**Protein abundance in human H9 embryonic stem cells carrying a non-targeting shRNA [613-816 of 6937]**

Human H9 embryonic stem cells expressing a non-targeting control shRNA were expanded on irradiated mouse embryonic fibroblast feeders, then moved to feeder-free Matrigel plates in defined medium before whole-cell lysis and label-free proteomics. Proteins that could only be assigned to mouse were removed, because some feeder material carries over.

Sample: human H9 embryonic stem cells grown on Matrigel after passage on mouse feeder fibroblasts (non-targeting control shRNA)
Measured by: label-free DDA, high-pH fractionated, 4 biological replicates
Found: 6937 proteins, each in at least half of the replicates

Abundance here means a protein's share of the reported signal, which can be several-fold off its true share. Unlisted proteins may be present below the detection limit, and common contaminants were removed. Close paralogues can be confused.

Gene,Name,Abundance (ppm)
USP10,Ubiquitin carboxyl-terminal hydrolase 10,360
ANP32B,Acidic leucine-rich nuclear phosphoprotein 32 family member B,360
ADSS2,Adenylosuccinate synthetase isozyme 2,360
DYNC1H1,Cytoplasmic dynein 1 heavy chain 1,360
ZNF326,DBIRD complex subunit ZNF326,360
CGN,Cingulin,360
AAAS,Aladin,360
IPO7,Importin-7,360
IGF2R,Cation-independent mannose-6-phosphate receptor,360
SERBP1,SERPINE1 mRNA-binding protein 1,360
Snrpg,Small nuclear ribonucleoprotein G,360
DIDO1,Death-inducer obliterator 1,360
ANP32A,Acidic leucine-rich nuclear phosphoprotein 32 family member A,360
SEPTIN7,Septin-7,360
ATXN2L,Ataxin-2-like protein,360
CKMT1A,"Creatine kinase U-type, mitochondrial",360
TJP2,Tight junction protein 2,360
CNN2,Calponin-2,360
F11R,Junctional adhesion molecule A,360
EIF5,Eukaryotic translation initiation factor 5,360
HNRNPH1,Heterogeneous nuclear ribonucleoprotein H,350
PDLIM1,PDZ and LIM domain protein 1,350
ZMYND8,MYND-type zinc finger-containing chromatin reader ZMYND8,350
TLN1,Talin-1,350
PGM1,Phosphoglucomutase-1,350
PCNP,PEST proteolytic signal-containing nuclear protein,350
IDE,Insulin-degrading enzyme,350
Ube2i,SUMO-conjugating enzyme UBC9,350
MTA2,Metastasis-associated protein MTA2,350
NCAPD2,Condensin complex subunit 1,350
RAD23B,UV excision repair protein RAD23 homolog B,350
Macroh2a2,Core histone macro-H2A.2,350
NIFK,MKI67 FHA domain-interacting nucleolar phosphoprotein,350
RANGAP1,Ran GTPase-activating protein 1,350
IQGAP1,Ras GTPase-activating-like protein IQGAP1,350
PSMD6,26S proteasome non-ATPase regulatory subunit 6,350
TFAM,"Transcription factor A, mitochondrial",350
MYL12A/MYL12B,Myosin regulatory light chain 12A,350
PPM1G,Protein phosphatase 1G,340
MDH1,"Malate dehydrogenase, cytoplasmic",340
APOE,Apolipoprotein E,340
TBRG4,FAST kinase domain-containing protein 4,340
CDH1,Cadherin-1,340
DYNC1I2,Cytoplasmic dynein 1 intermediate chain 2,340
Ctbp2,C-terminal-binding protein 2,340
SAP18,Histone deacetylase complex subunit SAP18,340
Smu1,WD40 repeat-containing protein SMU1,340
WDR12,Ribosome biogenesis protein WDR12,340
RFC2,Replication factor C subunit 2,340
ACTN4,Alpha-actinin-4,340
SRP72,Signal recognition particle subunit SRP72,340
CDC42,Cell division control protein 42 homolog,340
DPPA4,Developmental pluripotency-associated protein 4,340
ARCN1,Coatomer subunit delta,340
LONP1,"Lon protease homolog, mitochondrial",340
XRN2,5'-3' exoribonuclease 2,340
SARS1,"Serine--tRNA ligase, cytoplasmic",340
LPCAT1,Lysophosphatidylcholine acyltransferase 1,330
POLDIP3,Polymerase delta-interacting protein 3,330
KIF11,Kinesin-like protein KIF11,330
CTPS1,CTP synthase 1,330
Rpl38,Large ribosomal subunit protein eL38,330
PSMA4,Proteasome subunit alpha type-4,330
RRP1,Ribosomal RNA processing protein 1 homolog A,330
TXNDC17,Thioredoxin domain-containing protein 17,330
FH,"Fumarate hydratase, mitochondrial",330
DKC1,H/ACA ribonucleoprotein complex subunit DKC1,330
WDHD1,WD repeat and HMG-box DNA-binding protein 1,330
NUCKS1,Nuclear ubiquitous casein and cyclin-dependent kinase substrate 1,330
FTSJ3,pre-rRNA 2'-O-ribose RNA methyltransferase FTSJ3,330
RBM17,Splicing factor 45,330
MAGED2,Melanoma-associated antigen D2,330
HNRNPH3,Heterogeneous nuclear ribonucleoprotein H3,330
DNAJA2,DnaJ homolog subfamily A member 2,330
TNPO1,Transportin-1,330
KNOP1,Lysine-rich nucleolar protein 1,330
SALL2,Sal-like protein 2,330
TECR,Very-long-chain enoyl-CoA reductase,330
NOC2L,Nucleolar complex protein 2 homolog,330
PBRM1,Protein polybromo-1,330
UTRN,Utrophin,330
ADSL,Adenylosuccinate lyase,320
VRK1,Serine/threonine-protein kinase VRK1,320
ACO2,"Aconitate hydratase, mitochondrial",320
Actr2,Actin-related protein 2,320
PFKP,"ATP-dependent 6-phosphofructokinase, platelet type",320
TPP2,Tripeptidyl-peptidase 2,320
SRP68,Signal recognition particle subunit SRP68,320
NOC4L,Nucleolar complex protein 4 homolog,320
NIPSNAP1,Protein NipSnap homolog 1,320
LAP3,Cytosol aminopeptidase,320
TXN,Thioredoxin,320
DDX18,ATP-dependent RNA helicase DDX18,320
EIF3H,Eukaryotic translation initiation factor 3 subunit H,320
PSMB7,Proteasome subunit beta type-7,310
PRPF40A,Pre-mRNA-processing factor 40 homolog A,310
PPP1R12A,Protein phosphatase 1 regulatory subunit 12A,310
SUPT5H,Transcription elongation factor SPT5,310
THY1,Thy-1 membrane glycoprotein,310
MAPRE1,Microtubule-associated protein RP/EB family member 1,310
EEF1G,Elongation factor 1-gamma,310
CAPN1,Calpain-1 catalytic subunit,310
AK2,"Adenylate kinase 2, mitochondrial",310
MYH10,Myosin-10,310
BPTF,Nucleosome-remodeling factor subunit BPTF,310
RBM28,RNA-binding protein 28,310
GOT1,"Aspartate aminotransferase, cytoplasmic",310
CPSF2,Cleavage and polyadenylation specificity factor subunit 2,310
STRBP,Spermatid perinuclear RNA-binding protein,310
SNRPB2,U2 small nuclear ribonucleoprotein B'',310
VRTN,Vertnin,310
UTP20,Small subunit processome component 20 homolog,310
Ewsr1,RNA-binding protein EWS,310
ECPAS,Proteasome adapter and scaffold protein ECM29,310
CSTF3,Cleavage stimulation factor subunit 3,310
VCL,Vinculin,310
SLC16A1,Monocarboxylate transporter 1,310
SON,Protein SON,310
WDR43,WD repeat-containing protein 43,310
PSMD12,26S proteasome non-ATPase regulatory subunit 12,300
ANXA6,Annexin A6,300
OGA,Protein O-GlcNAcase,300
H1-10,Histone H1.10,300
BAZ1B,Tyrosine-protein kinase BAZ1B,300
BMS1,Ribosome biogenesis protein BMS1 homolog,300
ATP5MG,"ATP synthase F(0) complex subunit g, mitochondrial",300
EIF5B,Eukaryotic translation initiation factor 5B,300
UGGT1,UDP-glucose:glycoprotein glucosyltransferase 1,300
DLD,"Dihydrolipoyl dehydrogenase, mitochondrial",300
RPS3,Small ribosomal subunit protein uS3,300
PLIN3,Perilipin-3,300
CENPF,Centromere protein F,300
ZC3HAV1,Zinc finger CCCH-type antiviral protein 1,300
LBR,Delta(14)-sterol reductase LBR,300
TNPO3,Transportin-3,300
SLTM,SAFB-like transcription modulator,300
Srsf10,Serine/arginine-rich splicing factor 10,300
CYP51A1,Lanosterol 14-alpha demethylase,300
TGOLN2,Trans-Golgi network integral membrane protein 2,300
Psmd7,26S proteasome non-ATPase regulatory subunit 7,300
OGT,UDP-N-acetylglucosamine--peptide N-acetylglucosaminyltransferase 110 kDa subunit,300
POGZ,Pogo transposable element with ZNF domain,300
ETFA,"Electron transfer flavoprotein subunit alpha, mitochondrial",300
YBX3,Y-box-binding protein 3,300
PDXDC1,Pyridoxal-dependent decarboxylase domain-containing protein 1,300
HMGB2,High mobility group protein B2,290
TRIM71,E3 ubiquitin-protein ligase TRIM71,290
LSM4,U6 snRNA-associated Sm-like protein LSm4,290
BRIX1,Ribosome biogenesis protein BRX1 homolog,290
EEF1B2,Elongation factor 1-beta,290
JARID2,Protein Jumonji,290
PLAA,Phospholipase A-2-activating protein,290
CSRP2,Cysteine and glycine-rich protein 2,290
FERMT2,Fermitin family homolog 2,290
WDR36,WD repeat-containing protein 36,290
PLEKHA5,Pleckstrin homology domain-containing family A member 5,290
DDX24,ATP-dependent RNA helicase DDX24,290
AP3D1,AP-3 complex subunit delta-1,290
NUP35,Nucleoporin NUP35,290
ECHS1,"Enoyl-CoA hydratase, mitochondrial",290
PRDX5,"Peroxiredoxin-5, mitochondrial",290
EMG1,Ribosomal RNA small subunit methyltransferase NEP1,290
Rbbp4,Histone-binding protein RBBP4,290
RBPMS2,RNA-binding protein with multiple splicing 2,290
SEMA6A,Semaphorin-6A,290
BCAP31,B-cell receptor-associated protein 31,290
SF3A2,Splicing factor 3A subunit 2,290
IK,Protein Red,290
LAS1L,Ribosomal biogenesis protein LAS1L,290
CSNK2A1/CSNK2A3,Casein kinase II subunit alpha,290
ACO1,Cytoplasmic aconitate hydratase,290
PSMB3,Proteasome subunit beta type-3,290
CHERP,Calcium homeostasis endoplasmic reticulum protein,290
MCM4,DNA replication licensing factor MCM4,280
CROCC,Rootletin,280
CSTB,Cystatin-B,280
NOL11,Nucleolar protein 11,280
CHTOP,Chromatin target of PRMT1 protein,280
NUP210,Nuclear pore membrane glycoprotein 210,280
HDGFL2,Hepatoma-derived growth factor-related protein 2,280
SUPT6H,Transcription elongation factor SPT6,280
MRPL37,Large ribosomal subunit protein mL37,280
CLASP1,CLIP-associating protein 1,280
AIMP1,Aminoacyl tRNA synthase complex-interacting multifunctional protein 1,280
MOGS,Mannosyl-oligosaccharide glucosidase,280
PRPF19,Pre-mRNA-processing factor 19,280
SERPINB9,Serpin B9,280
DDX50,ATP-dependent RNA helicase DDX50,280
CARHSP1,Calcium-regulated heat-stable protein 1,280
Ap1g1,AP-1 complex subunit gamma-1,280
Arf1/Arf3/Arf2,ADP-ribosylation factor 1,280
NSDHL,"Sterol-4-alpha-carboxylate 3-dehydrogenase, decarboxylating",280
ESYT1,Extended synaptotagmin-1,280
SRPRA,Signal recognition particle receptor subunit alpha,280
UBR5,E3 ubiquitin-protein ligase UBR5,280
PDCD6IP,Programmed cell death 6-interacting protein,280
SACM1L,Phosphatidylinositol-3-phosphatase SAC1,280
MRPS31,Small ribosomal subunit protein mS31,280
CPD,Carboxypeptidase D,280
PTCD3,Small ribosomal subunit protein mS39,280
POLD1,DNA polymerase delta catalytic subunit,270
LUZP1,Leucine zipper protein 1,270
ACAT2,"Acetyl-CoA acetyltransferase, cytosolic",270
CCT4,T-complex protein 1 subunit delta,270